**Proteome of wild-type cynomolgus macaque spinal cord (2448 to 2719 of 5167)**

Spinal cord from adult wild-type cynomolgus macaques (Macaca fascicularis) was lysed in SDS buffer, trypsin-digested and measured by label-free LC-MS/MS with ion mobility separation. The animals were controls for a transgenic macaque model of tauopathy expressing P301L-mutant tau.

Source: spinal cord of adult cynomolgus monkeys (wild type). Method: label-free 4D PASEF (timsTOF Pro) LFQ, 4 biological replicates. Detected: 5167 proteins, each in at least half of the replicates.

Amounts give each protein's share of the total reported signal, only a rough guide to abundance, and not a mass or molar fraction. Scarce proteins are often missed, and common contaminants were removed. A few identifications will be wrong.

| gene | description | share (ppm) | seen in |
| --- | --- | --- | --- |
| GDPD2 | Glycerophosphodiester phosphodiesterase domain containing 2 | 17 | 4/4 |
| GNG10 | Guanine nucleotide-binding protein subunit gamma | 17 | 4/4 |
| EGM_18233 | Delta-1-pyrroline-5-carboxylate synthase | 17 | 4/4 |
| USP24 | ubiquitinyl hydrolase 1 | 17 | 4/4 |
| EGM_12094 | Collagen alpha-2(VI) chain | 17 | 4/4 |
| SLC39A7 | Solute carrier family 39 member 7 | 17 | 4/4 |
| LCMT1 | Leucine carboxyl methyltransferase 1 | 17 | 4/4 |
| EGM_18478 | inositol-polyphosphate 5-phosphatase | 17 | 4/4 |
| EGM_11525 | VPS35 endosomal protein-sorting factor-like | 17 | 4/4 |
| SOD3 | Superoxide dismutase | 17 | 4/4 |
| PDE6D | Retinal rod rhodopsin-sensitive cGMP 3,5-cyclic phosphodiesterase subunit delta | 17 | 4/4 |
| G7PA06 | Macaca fascicularis brain cDNA clone: QtrA-18108, similar to human high-mobility group box 2 (HMGB2), mRNA, RefSeq: NM_002129.2 | 17 | 4/4 |
| KPNA3 | Importin subunit alpha | 17 | 4/4 |
| G7PM83 | Ubiquitin-ribosomal protein eS31 fusion protein | 17 | 4/4 |
| EGM_11036 | RING-type domain-containing protein | 17 | 4/4 |
| EGM_17217 | Dynactin subunit 6 | 17 | 4/4 |
| DTD2 | D-aminoacyl-tRNA deacylase | 17 | 4/4 |
| EFTUD2 | 116 kDa U5 small nuclear ribonucleoprotein component | 17 | 4/4 |
| EGM_16980 | non-specific serine/threonine protein kinase | 17 | 4/4 |
| EGM_09150 | ATP-dependent Clp protease proteolytic subunit | 17 | 4/4 |
| RMDN1 | Regulator of microtubule dynamics 1 | 17 | 3/4 |
| NEK7 | NIMA related kinase 7 | 17 | 4/4 |
| G7PYH2 | Ig-like domain-containing protein | 17 | 4/4 |
| WIPI2 | WD repeat domain, phosphoinositide interacting 2 | 17 | 4/4 |
| UBE3A | Ubiquitin-protein ligase E3A | 17 | 4/4 |
| BAIAP2 | Brain-specific angiogenesis inhibitor 1-associated protein 2 | 17 | 4/4 |
| CFB | C3/C5 convertase | 17 | 4/4 |
| EGM_17002 | RAC-alpha serine/threonine-protein kinase | 17 | 4/4 |
| YES1 | Tyrosine-protein kinase | 17 | 4/4 |
| PALM2AKAP2 | PALM2 and AKAP2 fusion | 17 | 4/4 |
| VPS36 | Vacuolar protein-sorting-associated protein 36 | 17 | 4/4 |
| ADIRF | Adipogenesis regulatory factor | 17 | 4/4 |
| EGM_19661 | G protein-coupled receptor kinase | 17 | 4/4 |
| EGM_08344 | phosphatidylinositol-3-phosphatase | 17 | 4/4 |
| RNF170 | E3 ubiquitin-protein ligase RNF170 | 17 | 4/4 |
| PHKG1 | phosphorylase kinase | 17 | 4/4 |
| CLCC1 | Chloride channel CLIC-like protein 1 | 16 | 4/4 |
| EGM_10448 | Sema domain-containing protein | 16 | 4/4 |
| LUZP1 | Leucine zipper protein 1 | 16 | 4/4 |
| CYP27A1 | Cytochrome P450 family 27 subfamily A member 1 | 16 | 4/4 |
| DDR1 | receptor protein-tyrosine kinase | 16 | 4/4 |
| CCDC93 | Coiled-coil domain-containing protein 93 | 16 | 4/4 |
| NACAD | NAC alpha domain containing | 16 | 4/4 |
| EGM_07756 | Serine/arginine-rich splicing factor 1 | 16 | 4/4 |
| EGM_01363 | BRO1 domain-containing protein BROX | 16 | 4/4 |
| G7Q3B9 | Transcription elongation factor A protein-like 3 | 16 | 4/4 |
| AGAP3 | ArfGAP with GTPase domain, ankyrin repeat and PH domain 3 | 16 | 4/4 |
| A0A2K5W270 | protein-tyrosine-phosphatase | 16 | 4/4 |
| ARL2 | ADP-ribosylation factor-like protein 2 | 16 | 4/4 |
| PDE12 | Phosphodiesterase 12 | 16 | 4/4 |
| HMGCL | Hydroxymethylglutaryl-CoA lyase, mitochondrial | 16 | 4/4 |
| NISCH | Nischarin | 16 | 4/4 |
| A0A2K5VZ74 | Serine/threonine-protein phosphatase 4 regulatory subunit 2 | 16 | 4/4 |
| EGM_16226 | Hepatoma-derived growth factor-related protein 3 | 16 | 4/4 |
| DBT | Dihydrolipoamide acetyltransferase component of pyruvate dehydrogenase complex | 16 | 4/4 |
| HBS1L | HBS1-like protein | 16 | 4/4 |
| LXN | Latexin | 16 | 4/4 |
| ATXN2 | Ataxin 2 | 16 | 4/4 |
| EGM_09809 | Metallo-beta-lactamase domain-containing protein | 16 | 4/4 |
| MAN2A2 | Alpha-mannosidase | 16 | 4/4 |
| PTRH2 | aminoacyl-tRNA hydrolase | 16 | 4/4 |
| RRAGC | Ras-related GTP-binding protein | 16 | 4/4 |
| AP3M1 | AP-3 complex subunit mu-1 | 16 | 4/4 |
| LIMK1 | LIM domain kinase 1 | 16 | 4/4 |
| PIP4K2C | Phosphatidylinositol 5-phosphate 4-kinase type-2 gamma | 16 | 4/4 |
| ELAVL3 | ELAV-like protein | 16 | 4/4 |
| G8F5U1 | Brain cDNA, clone: QccE-16084, similar to human endothelin type b receptor-like protein 2 (ET(B)R-LP-2),mRNA, RefSeq: NM_004767.2 | 16 | 4/4 |
| TMEM35A | Novel acetylcholine receptor chaperone | 16 | 4/4 |
| A0A2K5V2S5 | Uncharacterized protein | 16 | 4/4 |
| GGT5 | Gamma-glutamyltransferase 5 | 16 | 4/4 |
| COQ5 | 2-methoxy-6-polyprenyl-1,4-benzoquinol methylase, mitochondrial | 16 | 4/4 |
| EGM_09177 | ELAV-like protein | 16 | 4/4 |
| PDK2 | Protein-serine/threonine kinase | 16 | 4/4 |
| EGM_15353 | Complex III assembly factor LYRM7 | 16 | 4/4 |
| CYBC1 | Essential for reactive oxygen species protein | 16 | 4/4 |
| OGN | Osteoglycin | 16 | 4/4 |
| ROCK1 | Rho-associated protein kinase | 16 | 4/4 |
| JAKMIP3 | Janus kinase and microtubule interacting protein 3 | 16 | 4/4 |
| RHPN2 | Rhophilin Rho GTPase binding protein 2 | 16 | 4/4 |
| EGM_00413 | Syndecan | 16 | 3/4 |
| MYDGF | Myeloid derived growth factor | 16 | 4/4 |
| NUDT9 | ADP-ribose pyrophosphatase, mitochondrial | 16 | 4/4 |
| A0A2K5WDU3 | Phosphatidylinositol transfer protein N-terminal domain-containing protein | 16 | 4/4 |
| LMAN2 | Lectin, mannose binding 2 | 16 | 4/4 |
| EGM_12995 | Diacylglycerol kinase | 16 | 4/4 |
| NTPCR | Nucleoside-triphosphatase, cancer-related | 16 | 4/4 |
| FKBP15 | peptidylprolyl isomerase | 16 | 4/4 |
| OSTF1 | Osteoclast stimulating factor 1 | 16 | 4/4 |
| USP47 | Ubiquitin carboxyl-terminal hydrolase 47 | 16 | 4/4 |
| RAE1 | mRNA export factor | 16 | 4/4 |
| FXN | Frataxin, mitochondrial | 16 | 4/4 |
| VIPAS39 | Spermatogenesis-defective protein 39 homolog | 16 | 4/4 |
| EGM_05913 | Integrin-linked protein kinase | 15 | 4/4 |
| PDE4B | Phosphodiesterase | 15 | 4/4 |
| GOLM1 | Golgi membrane protein 1 | 15 | 4/4 |
| THNSL1 | Threonine synthase-like 1 | 15 | 4/4 |
| EGM_06003 | PCTP-like protein | 15 | 3/4 |
| EGM_20180 | protein disulfide-isomerase | 15 | 4/4 |
| EGM_20734 | EF-hand domain-containing protein | 15 | 4/4 |
| TIMM44 | Mitochondrial import inner membrane translocase subunit TIM44 | 15 | 4/4 |
| CUTA | CutA divalent cation tolerance homolog | 15 | 4/4 |
| EGM_03607 | Brain cDNA, clone: QnpA-11478, similar to human lumican (LUM) | 15 | 4/4 |
| FLJ20533 | Uncharacterized protein FLJ20533 | 15 | 4/4 |
| GCA | Grancalcin | 15 | 4/4 |
| CAMK2A | calcium/calmodulin-dependent protein kinase | 15 | 4/4 |
| EVI5L | Ecotropic viral integration site 5 like | 15 | 4/4 |
| COASY | Coenzyme A synthase | 15 | 4/4 |
| NUDT12 | NAD-capped RNA hydrolase NUDT12 | 15 | 4/4 |
| EGM_05158 | WH2 domain-containing protein | 15 | 4/4 |
| MPDU1 | Mannose-P-dolichol utilization defect 1 | 15 | 4/4 |
| C2CD2 | C2 calcium dependent domain containing 2 | 15 | 4/4 |
| IGSF1 | Immunoglobulin superfamily member 1 | 15 | 4/4 |
| A0A7N9ICI6 | 40S ribosomal protein S15 | 15 | 3/4 |
| ABHD17B | Abhydrolase domain containing 17B, depalmitoylase | 15 | 4/4 |
| PYCR3 | Pyrroline-5-carboxylate reductase 3 | 15 | 4/4 |
| CDK7 | Cyclin-dependent kinase 7 | 15 | 4/4 |
| DNAJC11 | DnaJ heat shock protein family (Hsp40) member C11 | 15 | 4/4 |
| MGST1 | Microsomal glutathione S-transferase 1 | 15 | 4/4 |
| EGM_10597 | Signal peptidase complex subunit 1 | 15 | 4/4 |
| CCDC92 | Coiled-coil domain containing 92 | 15 | 4/4 |
| BTN3A3 | Butyrophilin protein | 15 | 4/4 |
| WDR37 | WD repeat domain 37 | 15 | 4/4 |
| UBA5 | Ubiquitin-like modifier-activating enzyme 5 | 15 | 4/4 |
| STX2 | Syntaxin 2 | 15 | 4/4 |
| EGM_02319 | 1-phosphatidylinositol 4,5-bisphosphate phosphodiesterase | 15 | 4/4 |
| A0A2K5W7Q5 | Charged multivesicular body protein 4a | 15 | 4/4 |
| BCR | BCR activator of RhoGEF and GTPase | 15 | 4/4 |
| EGM_02423 | BMERB domain-containing protein | 15 | 4/4 |
| PYM1 | PYM homolog 1, exon junction complex associated factor | 15 | 4/4 |
| NUDT21 | Cleavage and polyadenylation specificity factor subunit 5 | 15 | 4/4 |
| ERMP1 | Endoplasmic reticulum metallopeptidase 1 | 15 | 4/4 |
| ITGAM | Integrin subunit alpha M | 15 | 4/4 |
| EGM_13230 | Uncharacterized protein | 15 | 4/4 |
| EGM_18029 | Peptidyl-prolyl cis-trans isomerase | 15 | 4/4 |
| CLPB | Caseinolytic mitochondrial matrix peptidase chaperone subunit B | 15 | 4/4 |
| DIS3L2 | DIS3-like exonuclease 2 | 15 | 4/4 |
| Q4R4V6 | NADH dehydrogenase [ubiquinone] 1 alpha subcomplex assembly factor 4 | 15 | 4/4 |
| A0A2K5W178 | 40S ribosomal protein S7 | 15 | 4/4 |
| EGM_18062 | Serine/threonine-protein phosphatase | 15 | 4/4 |
| APOA2 | Apolipoprotein A-II | 15 | 3/4 |
| GSTA4 | glutathione transferase | 15 | 4/4 |
| GPRIN1 | G protein regulated inducer of neurite outgrowth 1 | 15 | 4/4 |
| EGM_03649 | UHRF1-binding protein 1-like protein | 15 | 4/4 |
| EGM_00104 | Ubiquitin-like domain-containing protein | 15 | 3/4 |
| EGM_20570 | EGF-like calcium-binding domain-containing protein | 15 | 4/4 |
| EGM_17880 | Putative G-protein coupled receptor 158 | 15 | 4/4 |
| NAV1 | Neuron navigator 1 | 15 | 4/4 |
| A0A2K5VTH4 | NADP-dependent oxidoreductase domain-containing protein | 15 | 4/4 |
| FAM177A1 | Family with sequence similarity 177 member A1 | 15 | 4/4 |
| EGM_12965 | Rhodanese domain-containing protein | 15 | 4/4 |
| I7GET7 | Macaca fascicularis brain cDNA clone: QtrA-16957, similar to human high mobility group AT-hook 1 (HMGA1), transcriptvariant 1, mRNA, RefSeq: NM_145899.1 | 15 | 4/4 |
| EGM_19008 | ARM protein lost in epithelial cancers on chromosome X 3 | 15 | 4/4 |
| DHRS1 | Dehydrogenase/reductase 1 | 15 | 4/4 |
| KIAA1191 | Putative monooxygenase p33MONOX | 15 | 4/4 |
| CLCN6 | Chloride channel protein | 15 | 4/4 |
| CCAR2 | Cell cycle and apoptosis regulator 2 | 15 | 4/4 |
| PYCR2 | Pyrroline-5-carboxylate reductase 2 | 15 | 4/4 |
| SF3B2 | Splicing factor 3b subunit 2 | 15 | 4/4 |
| IDI1 | isopentenyl-diphosphate Delta-isomerase | 15 | 4/4 |
| AGPAT5 | 1-acylglycerol-3-phosphate O-acyltransferase 5 | 15 | 4/4 |
| MTHFD1L | formate--tetrahydrofolate ligase | 15 | 4/4 |
| TRAPPC9 | Trafficking protein particle complex subunit 9 | 14 | 4/4 |
| SHMT2 | Serine hydroxymethyltransferase | 14 | 4/4 |
| HDDC2 | 5-deoxynucleotidase HDDC2 | 14 | 4/4 |
| A0A7N9D5F8 | RRM domain-containing protein | 14 | 4/4 |
| SIK3 | non-specific serine/threonine protein kinase | 14 | 4/4 |
| CRELD1 | protein disulfide-isomerase | 14 | 4/4 |
| GRM3 | Metabotropic glutamate receptor 3 | 14 | 4/4 |
| MLST8 | Target of rapamycin complex subunit LST8 | 14 | 4/4 |
| EGM_00619 | ATP synthase mitochondrial F1 complex assembly factor 1 | 14 | 4/4 |
| STRN3 | Striatin 3 | 14 | 4/4 |
| EGM_17139 | Nucleoside diphosphate-linked moiety X motif 18 | 14 | 4/4 |
| EIF4A3 | Eukaryotic initiation factor 4A-III | 14 | 4/4 |
| SERINC1 | Serine incorporator 1 | 14 | 4/4 |
| ZNF638 | Zinc finger protein 638 | 14 | 4/4 |
| EGM_10254 | Charged multivesicular body protein 2b | 14 | 4/4 |
| AGFG2 | ArfGAP with FG repeats 2 | 14 | 4/4 |
| MYO1C | Myosin IC | 14 | 4/4 |
| APLP2 | Amyloid beta precursor like protein 2 | 14 | 4/4 |
| EGM_01905 | Oxysterol-binding protein | 14 | 4/4 |
| GRIA2 | Glutamate receptor 2 | 14 | 4/4 |
| EGM_11465 | Calcium-regulated heat-stable protein of 24 kDa | 14 | 4/4 |
| COA1 | Cytochrome c oxidase assembly factor 1 | 14 | 4/4 |
| GMPR | GMP reductase | 14 | 4/4 |
| PYGL | Alpha-1,4 glucan phosphorylase | 14 | 4/4 |
| PSME2 | Proteasome activator subunit 2 | 14 | 4/4 |
| METTL26 | Methyltransferase like 26 | 14 | 4/4 |
| EGM_07679 | UBC core domain-containing protein | 14 | 4/4 |
| EGM_14680 | Heat shock 70 kDa protein 4L | 14 | 4/4 |
| EIF3F | Eukaryotic translation initiation factor 3 subunit F | 14 | 4/4 |
| NSDHL | NAD(P) dependent steroid dehydrogenase-like | 14 | 4/4 |
| BCKDHA | 2-oxoisovalerate dehydrogenase subunit alpha, mitochondrial | 14 | 4/4 |
| EGM_18750 | Histone deacetylase 6 | 14 | 4/4 |
| UBA52 | Ubiquitin-ribosomal protein eL40 fusion protein | 14 | 4/4 |
| USP15 | Ubiquitin carboxyl-terminal hydrolase | 14 | 4/4 |
| A0A2K5VSR0 | SAP domain containing ribonucleoprotein | 14 | 4/4 |
| A0A2K5VB67 | Vacuolar fusion protein CCZ1 homolog | 14 | 4/4 |
| EGM_00762 | Geranylgeranyl transferase type-2 subunit beta | 14 | 4/4 |
| NT5C3B | 5-nucleotidase | 14 | 4/4 |
| TPRG1L | Tumor protein p63 regulated 1 like | 14 | 4/4 |
| CFAP36 | Cilia- and flagella-associated protein 36 | 14 | 4/4 |
| ISOC2 | Isochorismatase domain-containing protein 2 | 14 | 4/4 |
| CAND2 | Cullin associated and neddylation dissociated 2 (putative) | 14 | 4/4 |
| NRXN1 | Neurexin 1 | 14 | 4/4 |
| SLC25A18 | Solute carrier family 25 member 18 | 14 | 4/4 |
| CCDC136 | Coiled-coil domain containing 136 | 14 | 4/4 |
| EGM_01413 | Serine/threonine-protein phosphatase 2A 56 kDa regulatory subunit | 14 | 4/4 |
| ARHGAP12 | Rho GTPase-activating protein 12 | 14 | 4/4 |
| A0A2K5V2M6 | Mitochondrial import inner membrane translocase subunit TIM50 | 14 | 4/4 |
| EGM_08163 | ADP-ribosylation factor-binding protein GGA3 | 14 | 4/4 |
| MACROD1 | Mono-ADP ribosylhydrolase 1 | 14 | 4/4 |
| EXOC6B | Exocyst complex component | 14 | 4/4 |
| PRTFDC1 | Hypoxanthine phosphoribosyltransferase | 14 | 4/4 |
| TMX2 | Thioredoxin-related transmembrane protein 2 | 14 | 4/4 |
| LRPAP1 | LDL receptor related protein associated protein 1 | 14 | 4/4 |
| EGM_08009 | Dephospho-CoA kinase domain-containing protein | 14 | 4/4 |
| EGM_09852 | Cleft lip and palate transmembrane protein 1 | 14 | 4/4 |
| PFAS | phosphoribosylformylglycinamidine synthase | 14 | 4/4 |
| SDR39U1 | Short chain dehydrogenase/reductase family 39U member 1 | 14 | 3/4 |
| STAM2 | Signal transducing adaptor molecule 2 | 14 | 4/4 |
| BOLA1 | BolA family member 1 | 14 | 4/4 |
| ARHGAP21 | Rho GTPase activating protein 21 | 14 | 4/4 |
| CHMP5 | Charged multivesicular body protein 5 | 14 | 4/4 |
| TP53I3 | Tumor protein p53 inducible protein 3 | 14 | 4/4 |
| GOLGA3 | Golgin A3 | 14 | 4/4 |
| EGM_19145 | Cullin family profile domain-containing protein | 14 | 4/4 |
| OSBPL8 | Oxysterol-binding protein | 14 | 4/4 |
| SEC13 | SEC13 homolog, nuclear pore and COPII coat complex component | 14 | 4/4 |
| GRM5 | Glutamate metabotropic receptor 5 | 14 | 4/4 |
| TSC22D4 | TSC22 domain family member 4 | 14 | 4/4 |
| EML1 | EMAP like 1 | 14 | 4/4 |
| AACS | Acetoacetyl-CoA synthetase | 14 | 4/4 |
| EGM_00573 | protein-tyrosine-phosphatase | 14 | 4/4 |
| SAMHD1 | Deoxynucleoside triphosphate triphosphohydrolase SAMHD1 | 14 | 4/4 |
| EGM_08228 | CYH1 protein | 14 | 4/4 |
| TSC22D1 | TSC22 domain family member 1 | 14 | 4/4 |
| SNRPA | U1 small nuclear ribonucleoprotein A | 14 | 4/4 |
| A0A2K5UVC3 | Macaca fascicularis brain cDNA clone: QorA-14055, similar to human Ras suppressor protein 1 (RSU1), transcript variant 1, mRNA, RefSeq: NM_012425.3 | 14 | 4/4 |
| EGM_02913 | Parathymosin | 14 | 4/4 |
| SPECC1L | Cytospin-A | 14 | 4/4 |
| BGN | Biglycan | 14 | 4/4 |
| WASF1 | Wiskott-Aldrich syndrome protein family member | 14 | 4/4 |
| G7P953 | Secretory carrier-associated membrane protein | 13 | 4/4 |
| RPL27A | Large ribosomal subunit protein uL15 | 13 | 3/4 |
| EGM_16943 | protein-histidine N-methyltransferase | 13 | 4/4 |
| A0A7N9ID55 | Uncharacterized protein | 13 | 4/4 |
| VCAM1 | Vascular cell adhesion molecule 1 | 13 | 4/4 |
| RPA1 | Replication protein A subunit | 13 | 4/4 |
| TATDN1 | TatD DNase domain containing 1 | 13 | 4/4 |
| EGM_11002 | Ceruloplasmin | 13 | 4/4 |
| G7P712 | Macaca fascicularis brain cDNA clone: QbsB-10522, similar to human gp25L2 protein (HSGP25L2G), mRNA, RefSeq: NM_017510.3 | 13 | 4/4 |
| ERGIC1 | Endoplasmic reticulum-Golgi intermediate compartment protein | 13 | 4/4 |
| KCNA1 | Potassium voltage-gated channel subfamily A member 1 | 13 | 4/4 |
| SNRPN | Small nuclear ribonucleoprotein-associated protein N | 13 | 4/4 |
| SQSTM1 | Sequestosome 1 | 13 | 4/4 |
| CPEB4 | Cytoplasmic polyadenylation element binding protein 4 | 13 | 4/4 |
| GALK1 | Galactokinase 1 | 13 | 4/4 |
| EGM_18717 | E1 ubiquitin-activating enzyme | 13 | 4/4 |
| EGM_18457 | Dedicator of cytokinesis protein 1 | 13 | 4/4 |
| TACC1 | Transforming acidic coiled-coil containing protein 1 | 13 | 4/4 |
| A0A2K5X4A7 | Metadherin | 13 | 4/4 |
| CC2D1A | Coiled-coil and C2 domain containing 1A | 13 | 4/4 |
| BRI3BP | BRI3 binding protein | 13 | 4/4 |
| P4HA1 | Prolyl 4-hydroxylase subunit alpha 1 | 13 | 4/4 |
| DNAJC3 | DnaJ heat shock protein family (Hsp40) member C3 | 13 | 4/4 |
| SCLY | Selenocysteine lyase | 13 | 4/4 |
| ATAT1 | Alpha-tubulin N-acetyltransferase 1 | 13 | 4/4 |
| EGM_09957 | Glycogen [starch] synthase | 13 | 4/4 |
| ELOVL5 | Very long chain fatty acid elongase 5 | 13 | 4/4 |
| EGM_18102 | Core histone macro-H2A | 13 | 4/4 |
| PF4 | C-X-C motif chemokine | 13 | 4/4 |
| ITIH5 | Inter-alpha-trypsin inhibitor heavy chain 5 | 13 | 4/4 |